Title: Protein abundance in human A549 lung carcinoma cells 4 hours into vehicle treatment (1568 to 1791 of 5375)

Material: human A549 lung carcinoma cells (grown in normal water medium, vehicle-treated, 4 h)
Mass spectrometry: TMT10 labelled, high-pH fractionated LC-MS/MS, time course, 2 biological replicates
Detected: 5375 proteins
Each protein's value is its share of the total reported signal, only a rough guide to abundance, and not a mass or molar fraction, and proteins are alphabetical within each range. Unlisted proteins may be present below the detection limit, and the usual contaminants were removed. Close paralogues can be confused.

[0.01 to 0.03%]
Adenosine deaminase (ADA); Acireductone dioxygenase (ADI1); Arf-GAP domain and FG repeat-containing protein 1 (AGFG1); GTP:AMP phosphotransferase AK3, mitochondrial (AK3); ADP-ribosylation factor 6 (ARF6); ADP-ribosylation factor GTPase-activating protein 1 (ARFGAP1); Arfaptin-1 (ARFIP1); Rho GTPase-activating protein 12 (ARHGAP12); ADP-ribosylation factor-like protein 3 (ARL3); ATP synthase F(0) complex subunit e, mitochondrial (ATP5ME); ATP synthase peripheral stalk subunit OSCP, mitochondrial (ATP5PO); Lipid droplet-regulating VLDL assembly factor AUP1 (AUP1).
B-cell receptor-associated protein 29 (BCAP29); UPF0488 protein C8orf33 (C8orf33); Chromobox protein homolog 1 (CBX1); Coiled-coil domain-containing protein 12 (CCDC12); Coiled-coil domain-containing protein 25 (CCDC25); CCAAT/enhancer-binding protein beta (CEBPB); Charged multivesicular body protein 7 (CHMP7); Complexin-2 (CPLX2); Oxygen-dependent coproporphyrinogen-III oxidase, mitochondrial (CPOX); Serine/threonine-protein phosphatase CPPED1 (CPPED1); Cleavage and polyadenylation specificity factor subunit 1 (CPSF1); Cleavage and polyadenylation specificity factor subunit 2 (CPSF2).
Cartilage-associated protein (CRTAP); Lysosomal protective protein (CTSA); Lanosterol 14-alpha demethylase (CYP51A1); Aspartate--tRNA ligase, mitochondrial (DARS2); DDB1- and CUL4-associated factor 13 (DCAF13); ATP-dependent RNA helicase DDX50 (DDX50); Density-regulated protein (DENR); Dehydrogenase/reductase SDR family member 7 (DHRS7); DnaJ homolog subfamily B member 6 (DNAJB6); DnaJ homolog subfamily C member 3 (DNAJC3); Dynamin-binding protein (DNMBP); Dihydropyrimidinase-related protein 3 (DPYSL3).
Developmentally-regulated GTP-binding protein 2 (DRG2); Enoyl-CoA delta isomerase 1, mitochondrial (ECI1); Enoyl-CoA delta isomerase 2 (ECI2); Translation initiation factor eIF2B subunit alpha (EIF2B1); Elongin-B (ELOB); Echinoderm microtubule-associated protein-like 1 (EML1); Alpha-endosulfine (ENSA); Epidermal growth factor receptor substrate 15-like 1 (EPS15L1); Persulfide dioxygenase ETHE1, mitochondrial (ETHE1); Exosome complex component MTR3 (EXOSC6); DUF3456 domain-containing protein (F8W031); FAS-associated factor 2 (FAF2).
Fumarylacetoacetase (FAH); Flotillin-1 (FLOT1); Galactokinase (GALK1); Polypeptide N-acetylgalactosaminyltransferase 1 (GALNT1); 1,4-alpha-glucan-branching enzyme (GBE1); Lactoylglutathione lyase (GLO1); Glia maturation factor beta (GMFB); Guanine nucleotide-binding protein subunit alpha-11 (GNA11); Guanine nucleotide-binding protein subunit alpha-13 (GNA13); Guanine nucleotide-binding protein G(i) subunit alpha-3 (GNAI3); Dihydroxyacetone phosphate acyltransferase (GNPAT); N-acetylglucosamine-6-sulfatase (GNS).
G-patch domain and KOW motifs-containing protein (GPKOW); Gasdermin-E (GSDME); Glycogen synthase kinase-3 beta (GSK3B); General transcription factor IIE subunit 1 (GTF2E1); General transcription factor IIF subunit 1 (GTF2F1); Histone H1.0 (H1-0); Hydroxyacyl-coenzyme A dehydrogenase, mitochondrial (HADH); Histone acetyltransferase type B catalytic subunit (HAT1); Histone deacetylase 2 (HDAC2); Beta-hexosaminidase subunit alpha (HEXA); Beta-hexosaminidase subunit beta (HEXB); Protein HEXIM1 (HEXIM1).
High mobility group protein B2 (HMGB2); Non-histone chromosomal protein HMG-14 (HMGN1); Hyaluronan mediated motility receptor (HMMR); Heterogeneous nuclear ribonucleoprotein H2 (HNRNPH2); Estradiol 17-beta-dehydrogenase 11 (HSD17B11); Integrator complex subunit 13 (INTS13); Ras GTPase-activating-like protein IQGAP3 (IQGAP3); Kinesin-like protein KIF2A (KIF2A); Kinetochore-associated protein 1 (KNTC1); Importin subunit alpha-5 (KPNA1); Laminin subunit gamma-1 (LAMC1); Delta(14)-sterol reductase LBR (LBR).
Leucine carboxyl methyltransferase 1 (LCMT1); LIM and senescent cell antigen-like-containing domain protein 1 (LIMS1); Protein LSM14 homolog A (LSM14A); Cation-dependent mannose-6-phosphate receptor (M6PR); Dual specificity mitogen-activated protein kinase kinase 2 (MAP2K2); Methylcrotonoyl-CoA carboxylase beta chain, mitochondrial (MCCC2); Malignant T-cell-amplified sequence 1 (MCTS1); Glutathione S-transferase 3, mitochondrial (MGST3); E3 ubiquitin-protein ligase Midline-1 (MID1); Mortality factor 4-like protein 1 (MORF4L1); Large ribosomal subunit protein uL11m (MRPL11); Large ribosomal subunit protein uL15m (MRPL15).
Large ribosomal subunit protein bL19m (MRPL19); Large ribosomal subunit protein mL38 (MRPL38); Large ribosomal subunit protein mL39 (MRPL39); Large ribosomal subunit protein mL43 (MRPL43); Small ribosomal subunit protein uS5m (MRPS5); Cytochrome c oxidase subunit 2 (MT-CO2); Mitochondrial carrier homolog 2 (MTCH2); Nascent polypeptide-associated complex subunit alpha (NACA); Nucleosome assembly protein 1-like 1 (NAP1L1); NAD(P)H-hydrate epimerase (NAXE); Nibrin (NBN); Nuclear receptor coactivator 5 (NCOA5).
NADH dehydrogenase [ubiquinone] 1 alpha subcomplex subunit 9, mitochondrial (NDUFA9); NADH dehydrogenase [ubiquinone] 1 beta subcomplex subunit 10 (NDUFB10); NADH dehydrogenase [ubiquinone] iron-sulfur protein 3, mitochondrial (NDUFS3); Na(+)/H(+) exchange regulatory cofactor NHE-RF2 (NHERF2); 60S ribosomal export protein NMD3 (NMD3); Nicotinamide N-methyltransferase (NNMT); Nucleolar complex protein 3 homolog (NOC3L); Nucleolar protein 9 (NOP9); Nitric oxide synthase-interacting protein (NOSIP); Nuclear ubiquitous casein and cyclin-dependent kinase substrate 1 (NUCKS1); Mitochondrial inner membrane protein OXA1L (OXA1L); Poly(A) polymerase alpha (PAPOLA).
Bifunctional 3'-phosphoadenosine 5'-phosphosulfate synthase 1 (PAPSS1); Pterin-4-alpha-carbinolamine dehydratase (PCBD1); 6-phosphofructo-2-kinase/fructose-2,6-bisphosphatase 3 (PFKFB3); Phosphorylase b kinase regulatory subunit alpha, skeletal muscle isoform (PHKA1); Phosphatidylinositol 5-phosphate 4-kinase type-2 gamma (PIP4K2C); Multifunctional procollagen lysine hydroxylase and glycosyltransferase LH3 (PLOD3); Plexin-B2 (PLXNB2); DNA polymerase delta subunit 2 (POLD2); Inorganic pyrophosphatase 2, mitochondrial (PPA2); Liprin-beta-1 (PPFIBP1); Peptidyl-prolyl cis-trans isomerase G (PPIG); Peptidyl-prolyl cis-trans isomerase-like 4 (PPIL4).
Protein phosphatase 1A (PPM1A); Protein phosphatase 1 regulatory subunit 7 (PPP1R7); Calcineurin subunit B type 1 (PPP3R1); Peroxiredoxin-4 (PRDX4); Protein arginine N-methyltransferase 3 (PRMT3); Phosphoribosyl pyrophosphate synthase-associated protein 2 (PRPSAP2); Peroxiredoxin-like 2A (PRXL2A); 26S proteasome non-ATPase regulatory subunit 10 (PSMD10); 26S proteasome non-ATPase regulatory subunit 7 (PSMD7); Focal adhesion kinase 1 (PTK2); Peptidyl-tRNA hydrolase 2, mitochondrial (PTRH2); Pumilio homolog 1 (PUM1).
Ras-related protein Rab-13 (RAB13); Ras-related protein Rab-18 (RAB18); Ras-related protein Rab-34 (RAB34); Ras-related protein Rab-35 (RAB35); Ras-related protein Rab-8A (RAB8A); Retinoblastoma-binding protein 5 (RBBP5); E3 ubiquitin-protein ligase RBBP6 (RBBP6); Probable RNA-binding protein 19 (RBM19); RNA-binding protein 3 (RBM3); RNA-binding protein 42 (RBM42); GTP-binding protein Rheb (RHEB); E3 ubiquitin-protein ligase BRE1B (RNF40).
RNA-binding protein RO60 (RO60); Large ribosomal subunit protein eL19 (RPL19); Large ribosomal subunit protein uL15 (RPL27A); Large ribosomal subunit protein eL36 (RPL36); Small ribosomal subunit protein uS10 (RPS20); Small ribosomal subunit protein uS12 (RPS23); Ras suppressor protein 1 (RSU1); Protein S100-A13 (S100A13); Phosphatidylinositol-3-phosphatase SAC1 (SACM1L); SAP domain-containing ribonucleoprotein (SARNP); Serine--tRNA ligase, cytoplasmic (SARS1); Protein SCAF11 (SCAF11).
Protein transport protein Sec61 subunit alpha isoform 1 (SEC61A1/SEC61A2); Splicing factor, suppressor of white-apricot homolog (SFSWAP); SH3 and PX domain-containing protein 2B (SH3PXD2B); Tricarboxylate transport protein, mitochondrial (SLC25A1); Sodium bicarbonate cotransporter 3 (SLC4A7); U5 small nuclear ribonucleoprotein 40 kDa protein (SNRNP40); Sorting nexin-12 (SNX12); Sorbitol dehydrogenase (SORD); Sperm-associated antigen 7 (SPAG7); Serine palmitoyltransferase 2 (SPTLC2); Sequestosome-1 (SQSTM1); Spermidine synthase (SRM).
Signal recognition particle 9 kDa protein (SRP9); Serine/arginine-rich splicing factor 10 (SRSF10); Sulfiredoxin-1 (SRXN1); Translocon-associated protein subunit alpha (SSR1); Spermatid perinuclear RNA-binding protein (STRBP); Striatin (STRN); E3 ubiquitin-protein ligase CHIP (STUB1); Syntaxin-binding protein 3 (STXBP3); Synaptopodin (SYNPO); Serine/threonine-protein kinase TAO1 (TAOK1); Tax1-binding protein 1 (TAX1BP1); THO complex subunit 1 (THOC1).
THO complex subunit 3 (THOC3); THO complex subunit 7 (THOC7); Protein O-mannosyl-transferase TMTC3 (TMTC3); Mitochondrial import receptor subunit TOM40 homolog (TOMM40); Torsin-1A-interacting protein 2 (TOR1AIP2); E3 ubiquitin-protein ligase TRIM47 (TRIM47); tRNA (guanine(37)-N(1))-methyltransferase (TRMT5); Tubulin--tyrosine ligase-like protein 12 (TTLL12); Tubulin alpha-1B chain (TUBA1B); Tubulin beta-6 chain (TUBB6); Thioredoxin domain-containing protein 12 (TXNDC12); Thymidylate synthase (TYMS).
Splicing factor U2AF 65 kDa subunit (U2AF2); NEDD8-activating enzyme E1 catalytic subunit (UBA3); Ubiquitin-like modifier-activating enzyme 5 (UBA5); Ubiquitin-conjugating enzyme E2 H (UBE2H); Ubiquitin-conjugating enzyme E2 K (UBE2K); Ubiquitin-conjugating enzyme E2 N (UBE2N/UBE2NL); Ubiquitin-conjugating enzyme E2 Z (UBE2Z); Ubiquitin-protein ligase E3A (UBE3A); Ubiquitin-protein ligase E3C (UBE3C); Ubiquitin carboxyl-terminal hydrolase isozyme L5 (UCHL5); E3 UFM1-protein ligase 1 (UFL1); E3 ubiquitin-protein ligase UHRF1 (UHRF1).
Ubiquitin carboxyl-terminal hydrolase 8 (USP8); U3 small nucleolar RNA-associated protein 18 homolog (UTP18); U3 small nucleolar RNA-associated protein 6 homolog (UTP6); Vacuolar protein sorting-associated protein 26A (VPS26A); WASH complex subunit 2C (WASHC2C); WD repeat-containing protein 74 (WDR74); Tyrosine--tRNA ligase, mitochondrial (YARS2); Zinc finger CCCH domain-containing protein 18 (ZC3H18).